Title: HIPP34, Heavy metal-associated isoprenylated plant protein 34, Arabidopsis thaliana

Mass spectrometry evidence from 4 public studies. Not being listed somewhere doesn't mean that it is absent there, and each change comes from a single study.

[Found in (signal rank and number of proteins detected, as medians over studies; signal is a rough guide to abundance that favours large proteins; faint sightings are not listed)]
leaf; #2600 of 4300 (1 study)
whole plant; #5100 of 10000 (1 study)

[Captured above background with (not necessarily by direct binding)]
PININ-TurboID vs TurboID-YFP control — streptavidin pull-downs from 10-day-old Arabidopsis thaliana seedlings — 3.2x (n=3)
NRL5-miniTurbo pull-down vs promoter-only YFP-miniTurbo, both on control plates — miniTurbo proximity-labelling pull-downs from Arabidopsis thaliana seedlings — 24x (n=6)
NRL5-miniTurbo pull-down vs promoter-only YFP-miniTurbo, both under low water potential — miniTurbo proximity-labelling pull-downs from Arabidopsis thaliana seedlings — 10x (n=4)
NRL5 P335L-miniTurbo pull-down vs promoter-only YFP-miniTurbo, both on control plates — miniTurbo proximity-labelling pull-downs from Arabidopsis thaliana seedlings — 14x (n=6)